Title: Protein inventory of Vibrio cholerae N16961 cells [1-370 of 1852]

Vibrio cholerae N16961 is the El Tor reference strain whose genome was the first sequenced for the species. It carries a natural frameshift in hapR, the quorum-sensing master regulator, so it behaves as a HapR-deficient strain. Whole cells were lysed, digested and measured by TMT shotgun proteomics.

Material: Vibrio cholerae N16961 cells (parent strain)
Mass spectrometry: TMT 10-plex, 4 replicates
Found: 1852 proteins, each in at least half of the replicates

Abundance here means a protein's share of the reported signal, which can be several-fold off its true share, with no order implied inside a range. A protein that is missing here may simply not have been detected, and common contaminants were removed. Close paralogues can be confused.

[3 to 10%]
Symbol	Protein id	Name
ompU	P0C6Q6	Outer membrane protein U
tufB	Q9KUZ6	Elongation factor Tu-B

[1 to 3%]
Gene name	Accession	Protein name
atpA	Q9KNH3	ATP synthase subunit alpha
groEL1	Q9KNR7	Chaperonin GroEL 1
htpG	P22359	Chaperone protein HtpG
rpoC	Q9KV29	DNA-directed RNA polymerase subunit beta'
VC_0731	Q9KTZ9	Alkyl hydroperoxide reductase C
VC_1915	Q9KQT3	30S ribosomal protein S1
VC_2000	Q9KQJ8	Glyceraldehyde-3-phosphate dehydrogenase

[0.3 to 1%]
Symbol	Accession	Description
asnS	Q9KSF9	Asparagine--tRNA ligase
atpD	Q9KNH5	ATP synthase subunit beta
clpB	Q9KU18	Chaperone protein ClpB
dnaK	O34241	Chaperone protein DnaK
flaD	P0C6C6	Flagellin D
fusA2	Q9KPM5	Elongation factor G 2
glpK	Q9KLJ9	Glycerol kinase
groES1	Q9KNR6	Co-chaperonin GroES 1
kbl	Q9KL61	2-amino-3-ketobutyrate coenzyme A ligase
lamB	Q56652	Maltoporin
lpd	Q9KPF6	Dihydrolipoyl dehydrogenase
pckA	Q9KNK0	Phosphoenolpyruvate carboxykinase (ATP)
pta	Q9KT08	Phosphate acetyltransferase
rplA	Q9KV33	Large ribosomal subunit protein uL1
rplB	Q9KNY7	Large ribosomal subunit protein uL2
rplE	Q9KNZ6	Large ribosomal subunit protein uL5
rplI	Q9KUY9	Large ribosomal subunit protein bL9
rplK	Q9KV34	Large ribosomal subunit protein uL11
rplR	Q9KP00	Large ribosomal subunit protein uL18
rplT	P0A479	Large ribosomal subunit protein bL20
rplU	Q9KUT0	Large ribosomal subunit protein bL21
rpoA	Q9KP08	DNA-directed RNA polymerase subunit alpha
rpoB	Q9KV30	DNA-directed RNA polymerase subunit beta
rpsC	Q9KNZ0	Small ribosomal subunit protein uS3
rpsD	Q9KP07	Small ribosomal subunit protein uS4
rpsI	Q9KUF0	Small ribosomal subunit protein uS9
rpsL	Q9KUZ9	Small ribosomal subunit protein uS12
rpsM	Q9KP05	Small ribosomal subunit protein uS13
tig	Q9KQS5	Trigger factor
tolC	Q9K2Y1	Outer membrane protein TolC
tsf	Q9KPV3	Elongation factor Ts
VC_0018	Q9KVX0	16 kDa heat shock protein A
VC_0430	Q9KUT5	Immunogenic protein
VC_0604	Q9KUB8	Aconitate hydratase B
VC_0706	Q9KU23	Sigma-54 modulation protein, putative
VC_1069	Q9KT36	Glyceraldehyde-3-phosphate dehydrogenase
VC_1091	Q9KT14	Oligopeptide ABC transporter, periplasmic oligopeptide-binding protein
VC_1141	Q9KSW5	Isocitrate dehydrogenase
VC_1492	Q9KRZ1	Glutamate dehydrogenase
VC_1854	Q9KQZ3	Porin, putative
VC_1866	Q9KQY1	Formate acetyltransferase
VC_1905	Q9KQU3	Alanine dehydrogenase
VC_2033	Q9KQG5	Aldehyde-alcohol dehydrogenase
VC_2045	Q9KQF3	Superoxide dismutase
VC_2059	Q9KQE1	Purine-binding chemotaxis protein CheW
VC_2087	Q9KQB3	Oxoglutarate dehydrogenase (succinyl-transferring)
VC_2089	Q9KQB1	Succinate dehydrogenase flavoprotein subunit
VC_2161	Q9KQ43	Methyl-accepting chemotaxis protein
VC_2413	Q9KPF5	Acetyltransferase component of pyruvate dehydrogenase complex
VC_2414	Q9KPF4	Pyruvate dehydrogenase E1 component
VC_2698	Q9KNN3	Aspartate ammonia-lyase
VC_A0945	Q9KL05	Maltodextrin-binding protein

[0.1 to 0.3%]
Gene name	Accession	Description
accA	Q9KPW8	Acetyl-coenzyme A carboxylase carboxyl transferase subunit alpha
accD	Q9KTA3	Acetyl-coenzyme A carboxylase carboxyl transferase subunit beta
ackA1	Q9KT07	Acetate kinase 1
alaS	Q56648	Alanine--tRNA ligase
argD	Q9KNW2	Acetylornithine aminotransferase
aspS	Q9KSU0	Aspartate--tRNA ligase
atpF	Q9KNH1	ATP synthase subunit b
bipA	Q9KNJ4	50S ribosomal subunit assembly factor BipA
btuB	Q9KVI9	Vitamin B12 transporter BtuB
carB	Q9KPH9	Carbamoyl phosphate synthase large chain
clpP	Q9KQS6	ATP-dependent Clp protease proteolytic subunit
cysI	Q9KUX3	Sulfite reductase [NADPH] hemoprotein beta-component
deoB	Q9KPL9	Phosphopentomutase
dnaJ	O34242	Chaperone protein DnaJ
eno	Q9KPC5	Enolase
ettA	Q9KU31	Energy-dependent translational throttle protein EttA
fabG	Q9KQH7	3-oxoacyl-[acyl-carrier-protein] reductase FabG
fabV	Q9KRA3	Enoyl-[acyl-carrier-protein] reductase [NADH] 1
flaC	P0C6C5	Flagellin C
frr	Q9KPV5	Ribosome-recycling factor
ftsH	Q9KU86	ATP-dependent zinc metalloprotease FtsH
fusA1	Q9KUZ7	Elongation factor G 1
glmM	Q9KU84	Phosphoglucosamine mutase
glmS	Q9KUM8	Glutamine--fructose-6-phosphate aminotransferase [isomerizing]
glnS	Q9KTA6	Glutamine--tRNA ligase
gloA	Q9KT93	Probable lactoylglutathione lyase
gltX	P0C6Q1	Glutamate--tRNA ligase
glyA1	Q9KTG1	Serine hydroxymethyltransferase 1
glyA2	Q9KMP4	Serine hydroxymethyltransferase 2
glyS	Q9KVW8	Glycine--tRNA ligase beta subunit
gmd	Q06952	GDP-mannose 4,6-dehydratase
gpmI	Q9KV22	2,3-bisphosphoglycerate-independent phosphoglycerate mutase
groEL2	Q9KLC6	Chaperonin GroEL 2
grpE	O30862	Protein GrpE
guaA	Q9KTW2	GMP synthase [glutamine-hydrolyzing]
guaB	Q9KTW3	Inosine-5'-monophosphate dehydrogenase
gyrA	Q9KSJ8	DNA gyrase subunit A
hemL	Q9KU97	Glutamate-1-semialdehyde 2,1-aminomutase
hflC	Q9KV08	Protein HflC
hflK	Q9KV09	Protein HflK
hslU	Q9KNQ7	ATP-dependent protease ATPase subunit HslU
hutU	Q9KSQ3	Urocanate hydratase
ihfA	Q9KSN4	Integration host factor subunit alpha
ileS	Q9KU47	Isoleucine--tRNA ligase
infB	Q9KU80	Translation initiation factor IF-2
iscS	Q9KTY2	Cysteine desulfurase IscS
katG	Q9KRS6	Catalase-peroxidase
leuS	Q9KTE6	Leucine--tRNA ligase
lldD	Q9KKW6	L-lactate dehydrogenase
lon	Q9KQS8	Lon protease
luxO	Q9KT84	Regulatory protein LuxO
luxS	Q9KUG4	S-ribosylhomocysteine lyase
lysS	Q9KU60	Lysine--tRNA ligase
maeA	Q9KSR8	NAD-dependent malic enzyme
mdh	Q9KUT3	Malate dehydrogenase
metK	Q9KUP3	S-adenosylmethionine synthase
metQ	Q9KTJ7	Probable D-methionine-binding lipoprotein MetQ
mreB	H9L4S9	Cell shape-determining protein MreB
nqrA	Q9KPS1	Na(+)-translocating NADH-quinone reductase subunit A
nqrF	Q9X4Q8	Na(+)-translocating NADH-quinone reductase subunit F
nusA	Q9KU81	Transcription termination/antitermination protein NusA
nutA	Q9KQ30	5'-nucleotidase
pepB	Q9KTX5	Peptidase B
pfkA	Q9KNP2	ATP-dependent 6-phosphofructokinase
pgk	P0C6Q3	Phosphoglycerate kinase
pheT	Q9KSN6	Phenylalanine--tRNA ligase beta subunit
pnp	Q9KU76	Polyribonucleotide nucleotidyltransferase
prs	Q9KQ22	Ribose-phosphate pyrophosphokinase
purA	Q9KNX8	Adenylosuccinate synthetase
purL	Q9KTN2	Phosphoribosylformylglycinamidine synthase
pyrG	Q9KPC4	CTP synthase
rfbA	Q07024	Putative mannose-1-phosphate guanylyltransferase
rne	Q9KQG8	Ribonuclease E
rnr	Q9KNY1	Ribonuclease R
rplC	Q9KNY4	Large ribosomal subunit protein uL3
rplD	Q9KNY5	Large ribosomal subunit protein uL4
rplF	Q9KNZ9	Large ribosomal subunit protein uL6
rplJ	Q9KV32	Large ribosomal subunit protein uL10
rplM	Q9KUF1	Large ribosomal subunit protein uL13
rplN	Q9KNZ4	Large ribosomal subunit protein uL14
rplO	Q9KP03	Large ribosomal subunit protein uL15
rplQ	Q9KP09	Large ribosomal subunit protein bL17
rplS	Q9KUF7	Large ribosomal subunit protein bL19
rplV	Q9KNY9	Large ribosomal subunit protein uL22
rplW	Q9KNY6	Large ribosomal subunit protein uL23
rpmA	Q9KUS9	Large ribosomal subunit protein bL27
rpmB	Q9KVC8	Large ribosomal subunit protein bL28
rpoD	Q9KUK1	RNA polymerase sigma factor RpoD
rpsB	Q9KPV2	Small ribosomal subunit protein uS2
rpsE	Q9KP01	Small ribosomal subunit protein uS5
rpsF	Q9KUZ2	Small ribosomal subunit protein bS6
rpsJ	Q9KNY3	Small ribosomal subunit protein uS10
rpsK	P66367	Small ribosomal subunit protein uS11
rpsN	Q9KNZ7	Small ribosomal subunit protein uS14
rpsO	Q9KU77	Small ribosomal subunit protein uS15
rpsP	Q9KUG0	Small ribosomal subunit protein bS16
rpsQ	Q9KNZ3	Small ribosomal subunit protein uS17
rpsR	Q9KUZ0	Small ribosomal subunit protein bS18
rpsU	P66532	Small ribosomal subunit protein bS21
secA	Q9KPH4	Protein translocase subunit SecA
secB	Q9KNS8	Protein-export protein SecB
secD	Q9KTY7	Protein translocase subunit SecD
sucC	Q9KQB5	Succinate--CoA ligase [ADP-forming] subunit beta
sucD	Q9KQB6	Succinate--CoA ligase
tal	Q9KLW8	Transaldolase
thrS	Q9KMN7	Threonine--tRNA ligase
tkt2	Q9KLW7	Transketolase 2
tnaA	Q9KN05	Tryptophanase
tolB	Q9KR11	Tol-Pal system protein TolB
tyrS2	Q9KU92	Tyrosine--tRNA ligase 2
upp	Q9KPY7	Uracil phosphoribosyltransferase
valS	Q9KP73	Valine--tRNA ligase
VC_0010	Q9KVX8	Amino acid ABC transporter, periplasmic amino acid-binding portion
VC_0171	Q9KVH5	Peptide ABC transporter, periplasmic peptide-binding protein
VC_0188	Q9KVF8	Oligopeptidase A
VC_0251	Q9KV99	Acyl protein synthase/acyl-CoA reductase RfbN
VC_0295	Q9KV62	Biotin carboxylase
VC_0354	Q9KV04	Peptidyl-prolyl cis-trans isomerase
VC_0485	Q9KUN0	Pyruvate kinase
VC_0490	Q9KUM5	Plasmid-related protein
VC_0566	Q9KUF5	Periplasmic serine endoprotease DegP-like
VC_0576	Q9KUE5	Stringent starvation protein A
VC_0620	Q9KUA3	Peptide ABC transporter, periplasmic peptide-binding protein
VC_0910	Q9KTJ2	PTS system, trehalose-specific IIBC component
VC_0911	Q9KTJ1	Trehalose-6-phosphate hydrolase
VC_0964	Q9KTD8	PTS system, glucose-specific IIA component
VC_0965	Q9KTD7	Phosphoenolpyruvate-protein phosphotransferase
VC_0968	Q9KTD4	Cysteine synthase
VC_0972	Q9KTD0	Porin, putative
VC_1034	Q9KT71	Uridine phosphorylase
VC_1043	Q9KT62	Long-chain fatty acid transport protein
VC_1068	Q9KT37	Transcriptional regulator, ArsR family
VC_1126	Q9KSY0	Adenylosuccinate lyase
VC_1144	Q9KSW2	ATP-dependent Clp protease, ATP-binding subunit ClpA
VC_1209	Q9KSP7	Elongation factor P-like protein
VC_1256	Q9KSK0	Ribonucleoside-diphosphate reductase
VC_1304	Q9KSF2	Fumarate hydratase class I
VC_1325	Q9KSD3	Autoinducer 2-binding periplasmic protein LuxP
VC_1362	Q9KS97	Amino acid ABC transporter, periplasmic amino acid-binding protein
VC_1494	Q9KRY9	Aminopeptidase N
VC_1844	Q9KR03	Cytochrome d ubiquinol oxidase, subunit I
VC_1863	Q9KQY4	Amino acid ABC transporter, periplasmic amino acid-binding protein
VC_1872	Q9KQX5	AAA_PrkA domain-containing protein
VC_1890	Q9KQV8	NADH dehydrogenase
VC_1904	Q9KQU4	Leucine-responsive regulatory protein
VC_1918	Q9KQT0	Peptidyl-prolyl cis-trans isomerse D
VC_2013	Q9KQI5	PTS system glucose-specific EIICB component
VC_2022	Q9KQH6	Malonyl CoA-acyl carrier protein transacylase
VC_2063	Q9KQD7	Phosphorelay protein LuxU
VC_2086	Q9KQB4	Dihydrolipoyllysine-residue succinyltransferase component of 2-oxoglutarate dehydrogenase complex
VC_2092	Q9KQA8	Citrate synthase
VC_2213	H9L4R9	Outer membrane protein OmpA
VC_2614	Q9KNW6	Cyclic AMP receptor protein
VC_2656	Q9KNS5	Fumarate reductase flavoprotein subunit
VC_A0013	Q9KNF1	Alpha-1,4 glucan phosphorylase
VC_A0130	Q9KN35	Autoinducer 2-binding periplasmic protein LuxP
VC_A0563	Q9KM26	NAD(P) transhydrogenase subunit alpha
VC_A0657	Q9KLT4	Glycerol-3-phosphate dehydrogenase
VC_A0747	Q9KLJ7	Glycerol-3-phosphate dehydrogenase
VC_A0843	Q9KLA3	Glyceraldehyde 3-phosphate dehydrogenase
VC_A0898	Q9KL50	6-phosphogluconate dehydrogenase, decarboxylating
VC_A0923	Q9KL26	Methyl-accepting chemotaxis protein
VC_A0987	Q9KKW3	Phosphoenolpyruvate synthase

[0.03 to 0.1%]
Symbol	Accession	Protein name
adk	Q9KTB7	Adenylate kinase
arcA	Q9KUU2	Arginine deiminase
argS	Q9KQC6	Arginine--tRNA ligase
asd1	Q9KQG2	Aspartate-semialdehyde dehydrogenase 1
atpE	Q9KNH0	ATP synthase subunit c
atpH	Q9KNH2	ATP synthase subunit delta
bamA	Q9KPW0	Outer membrane protein assembly factor BamA
clpX	Q9KQS7	ATP-dependent Clp protease ATP-binding subunit ClpX
cysN	Q9KP20	Sulfate adenylyltransferase subunit 1
cysS	Q9KQZ9	Cysteine--tRNA ligase
dapA	Q9KQ47	4-hydroxy-tetrahydrodipicolinate synthase
dapB	Q9KPH7	4-hydroxy-tetrahydrodipicolinate reductase
deoA	Q9KPL8	Thymidine phosphorylase
dncV	Q9KVG7	Cyclic GMP-AMP synthase
efp	Q9KNS1	Elongation factor P
fabH1	Q9KQH5	Beta-ketoacyl-[acyl-carrier-protein] synthase III 1
fbp	Q9KP35	Fructose-1,6-bisphosphatase class 1
flaA	P0C6C3	Flagellin A
flaB	P0C6C4	Flagellin B
ftsZ	Q9KPH1	Cell division protein FtsZ
fur	P0C6C8	Ferric uptake regulation protein
glnAv	Q9KNJ2	Glutamine synthetase
glyQ	Q9KVW7	Glycine--tRNA ligase alpha subunit
gpt	Q9KPT5	Xanthine-guanine phosphoribosyltransferase
greA	Q9KU89	Transcription elongation factor GreA
guaC	Q9KMW9	GMP reductase
gyrB	Q9KVX3	DNA gyrase subunit B
hisS	Q9KTX0	Histidine--tRNA ligase
hldD	Q06963	ADP-L-glycero-D-manno-heptose-6-epimerase
hscA	Q9KTX8	Chaperone protein HscA homolog
hslV	Q9KNQ6	ATP-dependent protease subunit HslV
hutH	Q9KSQ4	Histidine ammonia-lyase
ihfB	Q9KQT4	Integration host factor subunit beta
ilvC	Q9KVI4	Ketol-acid reductoisomerase (NADP(+))
ispG	Q9KTX1	4-hydroxy-3-methylbut-2-en-1-yl diphosphate synthase (flavodoxin)
lpoA	Q9KUE0	Penicillin-binding protein activator LpoA
lptD	Q9KUR9	LPS-assembly protein LptD
lysA	Q9KVL7	Diaminopimelate decarboxylase
malK	Q9KL04	Maltose/maltodextrin import ATP-binding protein MalK
metG	Q9KT69	Methionine--tRNA ligase
miaB	Q9KTE0	tRNA-2-methylthio-N(6)-dimethylallyladenosine synthase
mukB	Q9KRC8	Chromosome partition protein MukB
murA	Q9KP62	UDP-N-acetylglucosamine 1-carboxyvinyltransferase
nqrC	P0C6E0	Na(+)-translocating NADH-quinone reductase subunit C
nusG	Q9KV35	Transcription termination/antitermination protein NusG
ompV	P06111	Outer membrane protein OmpV
opgG	Q9KSG8	Glucans biosynthesis protein G
pal	Q9KR12	Peptidoglycan-associated protein
panC	Q9KUD1	Pantothenate synthetase
pepA	P0C6E1	Cytosol aminopeptidase
pgi	Q9KUY4	Glucose-6-phosphate isomerase
pheS	Q9KSN7	Phenylalanine--tRNA ligase alpha subunit
potA	Q9KS33	Spermidine/putrescine import ATP-binding protein PotA
ppa	Q9KP34	Inorganic pyrophosphatase
ppc	Q9KNT4	Phosphoenolpyruvate carboxylase
prfA	Q9KQ25	Peptide chain release factor 1
proA	Q9KPT9	Gamma-glutamyl phosphate reductase
proS	Q9KTM7	Proline--tRNA ligase
purF	Q9KT99	Amidophosphoribosyltransferase
pyrB	Q9KP66	Aspartate carbamoyltransferase catalytic subunit
rfbB	Q06951	Phosphomannomutase
rho	Q9KV50	Transcription termination factor Rho
rluB	Q9KSS7	Ribosomal large subunit pseudouridine synthase B
rpiA	Q9KP93	Ribose-5-phosphate isomerase A
rplY	Q9KRK0	Large ribosomal subunit protein bL25
rpmE	Q9KNQ2	Large ribosomal subunit protein bL31
rpmG	Q9KVC7	Large ribosomal subunit protein bL33
rpsG	Q9KUZ8	Small ribosomal subunit protein uS7
rpsH	Q9KNZ8	Small ribosomal subunit protein uS8
rpsS	Q9KNY8	Small ribosomal subunit protein uS19
serS	Q9KSZ6	Serine--tRNA ligase
siaP	Q9KR64	Sialic acid-binding periplasmic protein SiaP
ssb	Q9KUW2	Single-stranded DNA-binding protein
sthA	P50529	Soluble pyridine nucleotide transhydrogenase
surA	Q9KUS0	Chaperone SurA
tdh	Q9KL62	L-threonine 3-dehydrogenase
tgt	Q9KTY9	Queuine tRNA-ribosyltransferase
tolQ	Q9KR08	Tol-Pal system protein TolQ
topA	Q9KRB2	DNA topoisomerase 1
tpx	P0C6P9	Thiol peroxidase
VC_0209	Q9KVD7	YicC family protein
VC_0244	Q9KVA5	Perosamine synthase
VC_0245	Q9KVA4	RfbG protein
VC_0250	Q9KVA0	Iron-containing alcohol dehydrogenase family protein RfbM
VC_0402	Q9KUV9	MSHA biogenesis protein MshL
VC_0409	H9L4Q5	MSHA pilin protein MshA
VC_0478	Q9KUN7	Fructose-bisphosphate aldolase
VC_0550	Q9KUH1	Oxaloacetate decarboxylase, alpha subunit
VC_0573	Q9KUE8	Ubiquinol-cytochrome c reductase iron-sulfur subunit
VC_0976	Q9KTC6	Protein QmcA
VC_1087	Q9KT18	Response regulator
VC_1094	Q9KT11	Oligopeptide ABC transporter, ATP-binding protein
VC_1150	Q9KSV6	Uncharacterized protein
VC_1154	Q9KSV2	Outer membrane protein beta-barrel domain-containing protein
VC_1158	Q9KSU8	Uncharacterized protein
VC_1255	Q9KSK1	Ribonucleoside-diphosphate reductase
VC_1293	Q9KSG3	Aminotransferase
VC_1321	Q9KSD7	Transgly domain-containing protein
VC_1344	H9L4S8	4-hydroxyphenylpyruvate dioxygenase
VC_1414	Q9KS46	Metal-dependent carboxypeptidase
VC_1425	Q9KS36	Putrescine-binding periplasmic protein
VC_1439	Q9KS22	Cbb3-type cytochrome c oxidase subunit
VC_1485	Q9KRZ8	DUF3466 family protein
VC_1496	Q9KRY7	Tail-specific protease
VC_1558	Q9KRS8	6-phospho-beta-glucosidase
VC_1602	Q9KRN4	Chemotaxis protein CheV
VC_1849	Q9KQZ8	Peptidyl-prolyl cis-trans isomerase
VC_1950	Q9KQP8	Trimethylamine-N-oxide reductase
VC_1960	Q9KQN8	Septum site-determining protein MinD
VC_1985	Q9KQL3	Long-chain-fatty-acid--CoA ligase
VC_2006	Q9KQJ2	Chemotaxis protein CheV
VC_2008	Q9KQJ0	Pyruvate kinase
VC_2088	Q9KQB2	Succinate dehydrogenase iron-sulfur subunit
VC_2095	Q9KQA5	Phosphoglucomutase (alpha-D-glucose-1,6-bisphosphate-dependent)
VC_2202	Q9KQ05	Chemotaxis protein CheV
VC_2239	Q9KPX3	Nitrogen regulatory protein P-II
VC_2279	Q9KPT3	Aminoacyl-histidine dipeptidase
VC_2298	Q9KPR8	Lipoprotein, putative
VC_2305	Q9KPR1	Outer membrane protein OmpK
VC_2333	Q9KPN3	Ribosomal protein S6 modification protein-related protein
VC_2368	Q9KPJ9	Aerobic respiration control protein FexA
VC_2376	Q9KPJ1	Glutamate synthase, large subunit
VC_2443	Q9KPC9	SH3b domain-containing protein
VC_2481	Q9KP92	D-3-phosphoglycerate dehydrogenase
VC_2535	Q9KP44	PmbA protein
VC_2562	Q9KP17	2`,3`-cyclic-nucleotide 2`-phosphodiesterase
VC_2615	Q9KNW5	DUF1338 domain-containing protein
VC_2714	Q9KNL8	Transcriptional regulator OmpR
VC_2716	Q9KNL6	S1 motif domain-containing protein
VC_A0006	Q9KNF8	Probable transcriptional regulatory protein VC_A0006
VC_A0014	Q9KNF0	4-alpha-glucanotransferase
VC_A0070	Q9KN95	Phosphate-binding protein
VC_A0136	Q9KN30	Glycerophosphoryl diester phosphodiesterase
VC_A0184	Q9KMY2	Cold shock DNA-binding domain protein
VC_A0192	Q9KMX4	D-lactate dehydrogenase
VC_A0539	Q9KM50	UPF0312 protein VC_A0539
VC_A0564	Q9KM25	NAD(P) transhydrogenase subunit beta
VC_A0663	Q9KLS8	Methyl-accepting chemotaxis protein
VC_A0773	Q9KLH1	Methyl-accepting chemotaxis protein
VC_A0975	Q9KKX5	Endopeptidase La
VC_A1021	Q9KKS9	Macrodomain Ori protein
VC_A1029	Q9KKS1	Glycogen operon protein GlgX
VC_A1092	Q9KKL2	Methyl-accepting chemotaxis protein
VC_A1113	Q9KKJ4	Putrescine-binding periplasmic protein
yidC	Q9KVY4	Membrane protein insertase YidC
zwf	Q9KL52	Glucose-6-phosphate 1-dehydrogenase

The porin OmpU and elongation factor Tu are the most abundant proteins, followed by chaperones, RNA polymerase subunits, glycolytic and TCA-cycle enzymes and ribosomal proteins. This is a typical profile for a growing Gram-negative bacterium.